== Large ribosomal subunit protein bL19 (rplS), Zymomonas mobilis ==

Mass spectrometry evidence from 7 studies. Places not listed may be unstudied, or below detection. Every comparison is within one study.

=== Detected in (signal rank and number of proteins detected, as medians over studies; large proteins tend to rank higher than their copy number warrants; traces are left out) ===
• cultured cells [no. 79 of 1500 (7 studies, 54 to 150)]

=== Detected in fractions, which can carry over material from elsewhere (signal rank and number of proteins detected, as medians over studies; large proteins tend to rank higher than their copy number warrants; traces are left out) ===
• cultured cells, culture medium [no. 160 of 1200 (1 study)]

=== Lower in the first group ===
• cell pellets of Zymomonas mobilis ZM4 expressing Caulobacter crescentus glycosyl hydrolase GH3; cellobiose-adapted growth vs glucose growth: 1.8× (n=3)
• extracellular fraction (culture supernatant) of Zymomonas mobilis ZM4 expressing Caulobacter crescentus glycosyl hydrolase GH3; cellobiose-adapted growth vs glucose growth: 1.7× (n=3)
• Zymomonas mobilis ZM4 cells grown in rich medium with glucose; aerobic vs anaerobic growth, rich medium, stationary phase: 1.5× (n=3)